# Acylcarnitines in human BT-474 breast cancer cells treated with 5 µM TVB-3166 versus vehicle

BT-474 human breast cancer cells were treated for 24 h with 5 µM TVB-3166, a selective inhibitor of fatty acid synthase (FASN), or with DMSO vehicle. FASN condenses acetyl-CoA with malonyl-CoA to build palmitate. Acylcarnitines, the carnitine esters that reflect acyl-CoA pools, were measured by precursor ion scanning for the m/z 85 fragment.

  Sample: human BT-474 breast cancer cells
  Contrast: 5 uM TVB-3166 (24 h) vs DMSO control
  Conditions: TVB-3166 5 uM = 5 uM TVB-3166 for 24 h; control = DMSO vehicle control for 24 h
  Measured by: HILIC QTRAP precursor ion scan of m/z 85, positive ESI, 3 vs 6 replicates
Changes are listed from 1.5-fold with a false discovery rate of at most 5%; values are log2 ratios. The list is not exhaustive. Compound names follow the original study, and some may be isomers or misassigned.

Of 23 compounds compared, 1 was higher and 13 lower in “TVB-3166 5 uM” than in “control”.

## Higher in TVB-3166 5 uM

| Compound | Log2 ratio |
| --- | --- |
| CAR 3:0;DC | +3.1 |

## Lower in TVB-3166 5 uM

| Metabolite | Log2 ratio |
| --- | --- |
| CAR 14:0 | -4.3 |
| CAR 16:0 | -3.7 |
| Butyrylcarnitine | -3.6 |
| CAR 16:1 | -2.9 |
| CAR 18:1 | -2.3 |
| CAR 12:0 | -2.1 |
| CAR 15:0 | -1.8 |
| CAR 18:0 | -1.8 |
| CAR 14:1 | -1.5 |
| CAR 17:0 | -1.3 |
| CAR 13:0 | -1.0 |
| CAR 17:1 | -0.8 |
| Propionylcarnitine | -0.7 |

Malonylcarnitine (CAR 3:0;DC) is raised about 8.5-fold, as expected if malonyl-CoA accumulates behind the inhibited enzyme. Myristoyl- and palmitoylcarnitine fall the most, down about 20- and 13-fold, and butyrylcarnitine also drops sharply.